# Ixodes ricinus Peptidyl-prolyl cis-trans isomerase (V5IHW2)

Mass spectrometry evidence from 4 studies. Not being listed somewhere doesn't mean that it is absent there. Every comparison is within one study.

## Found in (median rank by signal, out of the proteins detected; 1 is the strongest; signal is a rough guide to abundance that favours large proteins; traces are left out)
- midgut; rank 140 of 810 (4 studies, 98 to 210)

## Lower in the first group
- two days of feeding vs unfed — midgut of Ixodes ricinus nymphs — 2.2-fold (n=3)
- fully fed vs unfed — midgut of Ixodes ricinus nymphs — 3.7-fold (n=3)
- 3 days of feeding vs unfed — midgut of adult female Ixodes ricinus ticks — 2.4-fold (n=3)
- 5 days of feeding vs unfed — midgut of adult female Ixodes ricinus ticks — 2-fold (n=3)
- 4 days after detachment vs unfed — midgut of adult female Ixodes ricinus ticks — 1.6-fold (n=3)
- 6 days after detachment vs unfed — midgut of adult female Ixodes ricinus ticks — 1.5-fold (n=3)